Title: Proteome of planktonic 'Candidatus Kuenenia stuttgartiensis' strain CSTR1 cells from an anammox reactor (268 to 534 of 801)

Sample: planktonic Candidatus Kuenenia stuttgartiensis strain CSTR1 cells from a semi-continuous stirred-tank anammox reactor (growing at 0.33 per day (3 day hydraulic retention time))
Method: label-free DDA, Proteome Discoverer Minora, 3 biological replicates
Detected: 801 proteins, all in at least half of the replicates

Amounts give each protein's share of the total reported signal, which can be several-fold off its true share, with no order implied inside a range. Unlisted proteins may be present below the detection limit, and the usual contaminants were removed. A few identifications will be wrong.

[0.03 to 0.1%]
acetylornithine aminotransferase, (argD) [KsCSTR_42840]; aspartate-tRNA(Asp/Asn) ligase, (aspS) [KsCSTR_03870]; ATP synthase subunit delta, (atpH) [KsCSTR_22850]; carbamoyl-phosphate synthase large subunit, (carB/arg+ura/cap/pyrA) [KsCSTR_19770]; DEAD-box ATP-dependent RNA helicase CshA, (cshA) [KsCSTR_26520]; putative subunit 1 of alternative cytochrome bd quinol oxidase (CydA), (cydA) [KsCSTR_07880]; putative cytochrome c (CII), (cyt_C) [KsCSTR_08140]; chaperone protein DnaJ, (dnaJ) [KsCSTR_02690]; 3-hydroxyacyl-[acyl-carrier-protein] dehydratase FabZ, (fabZ) [KsCSTR_20940]; methylenetetrahydrofolate dehydrogenase / Methenyltetrahydrofolate cyclohydrolase, (folD) [KsCSTR_37800]; ATP-dependent zinc metalloprotease FtsH, (ftsH) [KsCSTR_14860]; glutamine synthetase, (glnA) [KsCSTR_19440]; regulatory protein P-II for glutamine synthetase, (glnB) [KsCSTR_43830]; gluconate-6-phosphate dehydrogenase, decarboxylating, (gnd) [KsCSTR_01600]; strongly similar to small heat shock protein, (hsp) [KsCSTR_42130]; urocanate hydratase, (hutU) [KsCSTR_08890]; integration host factor subunit beta, (ihfB) [KsCSTR_16990]; dihydroxy-acid dehydratase, (ilvD) [KsCSTR_41030]; putative acetolactate synthase small subunit, (ilvH) [KsCSTR_46570].
putative rieske (2Fe-2S) subunit of the bc1 complex, (isp) [KsCSTR_14990]; DSP-PTPase phosphatase fused to NAD+ Kinase domain-containing protein (KsCSTR_01350); Lipocalin-like domain-containing protein (KsCSTR_01900); hypothetical protein (KsCSTR_04760); Kef-type K+ transport systems (NAD-binding component fused to domain related to exopolyphosphatase) (KsCSTR_04930); cation-specific pore-forming outer membrane protein (OMP) (KsCSTR_06200); putative (monoheme) protein (KsCSTR_07900); regulator of nucleoside diphosphate kinase (KsCSTR_08320); putative type I restriction enzyme HindVIIP R protein (KsCSTR_08550); membrane-associated zinc metalloprotease (KsCSTR_09190); Conserved hypothetical iron sulfur / metal binding protein part of the CODH/ACS complex (KsCSTR_09710); CO dehydrogenase accessory protein CooC (nickel insertion) (KsCSTR_09720); hypothetical protein (KsCSTR_09830); histidine kinase (KsCSTR_14580); cytochrome c biogenesis protein (KsCSTR_15050); putative bacteriochlorophyllide d C-12(1)-methyltransferase (KsCSTR_20980); Uncharacterized protein (KsCSTR_28480); radical SAM domain heme biosynthesis protein (KsCSTR_29510); DevR family CRISPR-associated autoregulator (KsCSTR_33780).
putative non-specific protein-tyrosine kinase (KsCSTR_35100); exported protein (KsCSTR_36100); Methyltransferase domain-containing protein (KsCSTR_36750); GatB/YqeY domain-containing protein (KsCSTR_37040); heme biosynthesis protein related to NirD and NirG (KsCSTR_41990); SPOR domain-containing protein (KsCSTR_43070); RCC1-like domain-containing protein (KsCSTR_43190); flagellar motor rotation protein MotB (KsCSTR_44600); putative glucosylglycerate synthase (KsCSTR_46950); 3-isopropylmalate dehydratase large subunit, (leuC) [KsCSTR_13420]; 3-isopropylmalate dehydratase small subunit, (leuD) [KsCSTR_13400]; putative membrane-bound lytic murein transglycosylase A, (MltA) [KsCSTR_41160]; cell wall structural complex MreBCD, actin-like component MreB, (mreB/envB/mon/rodY) [KsCSTR_06000]; putative nitric oxide detoxifying norVW flavorubredoxin, (norVW) [KsCSTR_15610]; putative glutaredoxin-like protein, (nrd) [KsCSTR_00650]; putative oxygen sensitive ribonucleoside triphosphate reductase NrdD, (nrdD) [KsCSTR_07680]; transcription termination/antitermination protein NusG, (nusG) [KsCSTR_13600]; putative cytosol aminopeptidase, (pepA) [KsCSTR_37780]; phospholipase D, (pld) [KsCSTR_18810].
peptidyl-prolyl cis-trans isomerase C (rotamase C), (ppiC/parvA) [KsCSTR_36480]; proline-tRNA ligase, (proS) [KsCSTR_40420]; proton-translocating ferredoxin:NAD(+) oxidoreductase complex subunit C, (rnfC) [KsCSTR_28790]; 50S ribosomal subunit protein L22, (rplV/eryB) [KsCSTR_13770]; 50S ribosomal subunit protein L29, (rpmC) [KsCSTR_13800]; 30S ribosomal subunit protein S17, (rpsQ/neaA/nea) [KsCSTR_13810]; 30S ribosomal subunit protein S21, (rpsU) [KsCSTR_06560]; DNA topoisomerase 1, (topA) [KsCSTR_09540]; tryptophan synthase, beta subunit, (trpB) [KsCSTR_43270]; sulfur carrier protein adenylyltransferase, (ttuC) [KsCSTR_00740]; putative ATP-binding protein Wzt of ABC-transporter involved in LPS biosynthesis, (wzt) [KsCSTR_34710].

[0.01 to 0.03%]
acetyl-CoA carboxylase, biotin carboxylase subunit, (accC/fabG) [KsCSTR_28130]; copper-transporting P-type ATPase, (actP) [KsCSTR_20790]; adenine phosphoribosyltransferase, (apt) [KsCSTR_06260]; acetylglutamate kinase, (argB) [KsCSTR_42850]; N-acetyl-gamma-glutamyl-phosphate reductase, (argC) [KsCSTR_03640]; ornithine carbamoyltransferase, (argF) [KsCSTR_42830]; glutamate N-acetyltransferase / Amino-acid acetyltransferase, (argJ) [KsCSTR_06530]; aspartate-semialdehyde dehydrogenase, (asd) [KsCSTR_19840]; ATP synthase epsilon chain, (atpC) [KsCSTR_22890]; aerotolerance regulator BatA, (batA) [KsCSTR_19110]; aerotolerance regulator BatB, (batB) [KsCSTR_19100]; aerotolerance regulator BatD, (batD) [KsCSTR_19080]; 2-oxoisovalerate dehydrogenase subunit beta, (bfmBAB) [KsCSTR_37600]; dihydrolipoyl dehydrogenase, (bfmBC) [KsCSTR_21000]; 5-hydroxybenzimidazole synthase, (bzaF) [KsCSTR_32660]; carbamoyl phosphate synthetase small subunit, glutamine amidotransferase, (carA/arg+ura/cap/pyrA/arg) [KsCSTR_19760]; cytochrome c551 peroxidase, (ccp) [KsCSTR_13140]; chemotaxis protein CheY homolog, (cheY) [KsCSTR_41520]; ATPase and specificity subunit of ClpX-ClpP ATP-dependent serine protease, (clpX/LopC/lopC) [KsCSTR_44990]; GDP-4-keto-6-deoxy-D-mannose 3-dehydratase, (colD) [KsCSTR_47710]; carbon monoxide dehydrogenase accessory protein CooC, (cooC) [KsCSTR_09640]; cysteine-tRNA ligase, (cysS) [KsCSTR_41780]; cation efflux system protein CzcA, (czcA) [KsCSTR_29020]; 1-deoxyxylulose-5-phosphate synthase, thiamine-requiring, FAD-requiring, (dxs/yajP) [KsCSTR_00950]; 3-oxoacyl-[acyl-carrier-protein] synthase 2, (fabF) [KsCSTR_20950]; 3-oxoacyl-[acyl-carrier-protein] synthase III, (fabH) [KsCSTR_11290]; fructose-1,6-bisphosphatase class 1, (fbp) [KsCSTR_10350]; formate/nitrite transporter family protein, (focA) [KsCSTR_14610].
GTP cyclohydrolase 1, (folE) [KsCSTR_11480]; glutamyl-tRNA(Gln) amidotransferase subunit A, (gatA) [KsCSTR_15320]; 1,4-alpha-glucan branching enzyme, (glgB) [KsCSTR_14690]; glucose-1-phosphate adenylyltransferase, (glgC) [KsCSTR_38480]; glutamate-tRNA ligase, (gltX) [KsCSTR_11220]; putative phosphoheptose isomerase, (gmhA) [KsCSTR_34900]; nucleotide exchange factor GrpE, (grpE) [KsCSTR_05540]; GMP synthetase (glutamine aminotransferase), (guaA) [KsCSTR_43750]; inosine-5'-monophosphate dehydrogenase, (guaB) [KsCSTR_38460]; putative sorbitol dehydrogenase, (gutB) [KsCSTR_20340]; DNA gyrase, subunit B, (gyrB/Cou/acrB/himB/hisU/nalC/nalD/pcbA/cou/parA/hopA/pcpA) [KsCSTR_00040]; delta-aminolevulinic acid dehydratase, (hemB) [KsCSTR_01640]; phosphoribosyl-AMP cyclohydrolase, (hisI) [KsCSTR_07340]; histidine-tRNA ligase, (hisS) [KsCSTR_03880]; hypoxanthine-guanine phosphoribosyltransferase, (hpt) [KsCSTR_24730]; isocitrate dehydrogenase, specific for NADP+ (icd/icdA/icdE/icdR/icdC) [KsCSTR_20910]; putative branched-chain-amino-acid aminotransferase, (ilvE) [KsCSTR_31200]; putative octaprenyl diphosphate synthase, (IspB) [KsCSTR_26690]; 4-hydroxy-3-methylbut-2-en-1-yl diphosphate synthase (flavodoxin), (ispG) [KsCSTR_09210]; PEGA domain-containing protein (KsCSTR_00820); Uncharacterized protein (KsCSTR_00850); Methylene-tetrahydrofolate reductase C-terminal-like domain-containing protein (KsCSTR_01050); Uncharacterized protein (KsCSTR_02170); Putative membrane protein (KsCSTR_02660); Putative regulatory protein FmdB zinc ribbon domain-containing protein (KsCSTR_02680); Uncharacterized protein (KsCSTR_02810); TIGR04076 family protein (KsCSTR_02870); Rubrerythrin diiron-binding domain-containing protein (KsCSTR_03200).
ribonuclease E (KsCSTR_03230); ribosomal subunit interface protein (KsCSTR_03280); DUF2959 domain-containing protein (KsCSTR_04040); Radical SAM core domain-containing protein (KsCSTR_04990); LysM domain/BON superfamily protein (KsCSTR_05360); Cytochrome c (KsCSTR_05400); Tetratricopeptide repeat protein (KsCSTR_05570); Uncharacterized protein (KsCSTR_06110); universal stress protein (KsCSTR_06950); adenylosuccinate lyase (KsCSTR_07310); flagellar motor rotation protein MotB (KsCSTR_07350); Uncharacterized protein (KsCSTR_07990); putative septation protein SpoVG (KsCSTR_08080); amidohydrolase (KsCSTR_08220); CSD domain-containing protein (KsCSTR_08300); putative site-specific DNA-methyltransferase (adenine-specific) (KsCSTR_08570); DUF4325 domain-containing protein (KsCSTR_08970); putative pterin-4-alpha-carbinolamine dehydratase (KsCSTR_09060); Na+-translocating membrane potential-generating system MpsC domain-containing protein (KsCSTR_09550); transcription elongation factor GreA (KsCSTR_10570); Uncharacterized protein (KsCSTR_12150); Uncharacterized protein (KsCSTR_12340); exported protein (KsCSTR_12510); Putative membrane protein (KsCSTR_12790); Uncharacterized protein (KsCSTR_13290); malto-oligosyltrehalose synthase (KsCSTR_14640); threonine synthase (KsCSTR_15440); hypothetical phosphotransacetylase protein (KsCSTR_15710).
exported protein (KsCSTR_17450); Uncharacterized protein (KsCSTR_19130); adenylylsulfate reductase alpha-subunit (KsCSTR_21620); signal peptidase I (KsCSTR_22330); Amidohydrolase-related domain-containing protein (KsCSTR_22540); PhoU domain-containing protein (KsCSTR_22780); deoxyhypusine synthase-like protein (KsCSTR_24080); Uncharacterized protein (KsCSTR_24340); Putative membrane protein (KsCSTR_25970); cysteine desulfurase (KsCSTR_27210); Carboxypeptidase regulatory-like domain-containing protein (KsCSTR_27390); DUF262 domain-containing protein (KsCSTR_28010); Uncharacterized protein (KsCSTR_28310); UspA domain-containing protein (KsCSTR_29220); Sulfatase-modifying factor enzyme-like domain-containing protein (KsCSTR_29550); Putative bc1 protein (Putative UQ:cyt c oxidoreductase) (KsCSTR_29650); putative sulfur carrier protein AF_0554 (KsCSTR_29690); putative mitochondrial processing peptidase (KsCSTR_31440); cold-shock DEAD-box protein A (KsCSTR_31900); NYN domain-containing protein (KsCSTR_32140); Uncharacterized protein (KsCSTR_32160); similar to chromosomal condensation regulatory protein (KsCSTR_32690); hypothetical protein (KsCSTR_32830); Uncharacterized protein (KsCSTR_32870); DNA recombination protein RmuC (KsCSTR_32960); Hemerythrin-like domain-containing protein (KsCSTR_33310); TldE/PmbA protein, part of proposed TldE/TldD proteolytic complex (KsCSTR_33570); Uncharacterized protein (KsCSTR_33790).
Uncharacterized protein (KsCSTR_34700); UDP-glucose 4-epimerase (KsCSTR_34970); exported protein (KsCSTR_35980); putative histidine kinase (KsCSTR_36060); Uncharacterized protein (KsCSTR_36280); putative diguanylate cyclase (KsCSTR_36420); NAD-dependent formate dehydrogenase alpha subunit / selenocysteine-containing (KsCSTR_36510); PDZ domain-containing protein (KsCSTR_36640); Glutaredoxin domain-containing protein (KsCSTR_37070); NAD/GMP synthase domain-containing protein (KsCSTR_37200); putative assembly protein (KsCSTR_37230); histidine kinase (KsCSTR_37570); exported protein (KsCSTR_38500); (3R)-hydroxymyristoyl-(acyl carrier protein) dehydratase (KsCSTR_40480); polymer-forming cytoskeletal (KsCSTR_41370); Uncharacterized protein (KsCSTR_41600); BFN domain-containing protein (KsCSTR_41860); heme biosynthesis protein related to NirL and NirH (KsCSTR_41980); Polymerase nucleotidyl transferase domain-containing protein (KsCSTR_42030); glycogen branching enzyme, GH-57-type, archaeal (KsCSTR_42140); assembly factor of hydrazine dehydrogenase (KsCSTR_42650); hypothetical protein (KsCSTR_42900); TldD protein, part of proposed TldE/TldD proteolytic complex (KsCSTR_43030); putative aspartate aminotransferase (KsCSTR_43090); iron-sulfur cluster carrier protein (KsCSTR_44960); Uncharacterized protein (KsCSTR_45830); DUF1318 domain-containing protein (KsCSTR_46470); methionine synthase (KsCSTR_46610).
aspartate aminotransferase (KsCSTR_46810); aspartate aminotransferase family protein (KsCSTR_47490); putative TPP-requiring enzyme co-localized with O-antigen rfb gene cluster (KsCSTR_47650); methylenetetrahydrofolate reductase (KsCSTR_48480); type-1 blue copper-containing cupredoxin (KsCSTR_49510); Peptidase M1 membrane alanine aminopeptidase domain-containing protein (KsCSTR_49530); leucine dehydrogenase, (ldh) [KsCSTR_41620]; acyl-[acyl-carrier-protein]-UDP-N-acetylglucosamine O-acyltransferase, (lpxA) [KsCSTR_40890]; aspartokinase, (lysC) [KsCSTR_29500]; malate dehydrogenase, (mdh) [KsCSTR_36730]; strongly similar to methionyl-tRNA synthetase (Mets), (metS) [KsCSTR_15750]; putative Mg2+ transporter MgtE, (mgtE) [KsCSTR_32950]; molybdopterin molybdenumtransferase, (moeA) [KsCSTR_05980]; putative methanol dehydrogenase regulatory protein, (moxR) [KsCSTR_48990]; quinolinate synthase A, (nadA) [KsCSTR_37190]; putative nitrate transporter NarT, (narT) [KsCSTR_37690]; dTDP-glucose 4,6-dehydratase, (novT) [KsCSTR_22900]; Na(+)-translocating NADH-quinone reductase subunit C, (nqrC) [KsCSTR_17390]; NADH:ubiquinone oxidoreductase, subunit G, (nuoG) [KsCSTR_26040]; putative molybdopterin oxidoreductase, molybdopterin-containing subunit/ NuoG subunit of NADH dehydrogenase I, (nuoG/fdhA) [KsCSTR_45640]; putative cytochrome c6 (Soluble cytochrome f, cytochrome c553), (petJ) [KsCSTR_40820]; chorismate mutase / Prephenate dehydratase, (pheA) [KsCSTR_32130]; Phenylalanine-tRNA ligase beta subunit, (pheT) [KsCSTR_24670]; phosphate acyltransferase, (plsX) [KsCSTR_11280]; phosphoenolpyruvate carboxylase, (ppcA) [KsCSTR_04060]; peptidyl-prolyl cis-trans isomerase B (rotamase B), (ppiB) [KsCSTR_11670]; gamma-glutamyl phosphate reductase, (proA) [KsCSTR_10210]; pyrroline-5-carboxylate reductase, (proC) [KsCSTR_04890].
PEP-protein phosphotransferase of PTS system (enzyme I), (ptsI/ctr) [KsCSTR_03250]; adenylosuccinate synthetase, (purA) [KsCSTR_11620]; phosphoribosylaminoimidazole-succinocarboxamide synthase, (purC) [KsCSTR_13470]; cytochrome b6, (qcrB) [KsCSTR_29660]; putative ribokinase, (rbsK) [KsCSTR_09800]; thiol-disulfide oxidoreductase, (resA) [KsCSTR_45310]; CDP-glucose 4,6-dehydratase, (rfbG) [KsCSTR_34770]; ribonuclease Y, (rny) [KsCSTR_49200]; ribonuclease PH, (rph) [KsCSTR_42820]; 50S ribosomal subunit protein L13, (rplM) [KsCSTR_40490]; 50S ribosomal subunit protein L19, (rplS) [KsCSTR_17310]; 50S ribosomal subunit protein L21, (rplU) [KsCSTR_03220]; 50S ribosomal subunit protein L24, (rplX) [KsCSTR_13830]; 50S ribosomal subunit protein L31, (rpmE) [KsCSTR_17270]; 50S ribosomal subunit protein L35, (rpmI) [KsCSTR_24640]; DNA-directed RNA polymerase subunit omega, (rpoZ) [KsCSTR_20400]; 30S ribosomal subunit protein S15, (rpsO/secC) [KsCSTR_48720]; 30S ribosomal subunit protein S20, (rpsT) [KsCSTR_09520]; segregation and condensation protein B, (scpB) [KsCSTR_28760]; squalene-hopene cyclase, (shc) [KsCSTR_49360]; chromosome partition protein Smc, (smc) [KsCSTR_07720]; phosphomethylpyrimidine synthase, (thiC) [KsCSTR_15720]; thiamin biosynthesis ThiGH complex subunit, (thiG/thiA/thiB) [KsCSTR_46690]; threonyl-tRNA synthetase, (thrS) [KsCSTR_24620]; anthranilate synthase component 1, (trpE) [KsCSTR_06230]; tyrosine-tRNA ligase, (tyrS) [KsCSTR_06380]; putative universal stress protein UspA, (uspA) [KsCSTR_07940]; putative GTP-binding protein, (ychF/gtp) [KsCSTR_46110].
YicC family protein, (yicC) [KsCSTR_32090]; fused putative transporter subunits of ABC superfamily: ATP-binding components, (yjjK) [KsCSTR_29490]; glucose-6-phosphate 1-dehydrogenase, (zwf) [KsCSTR_01610].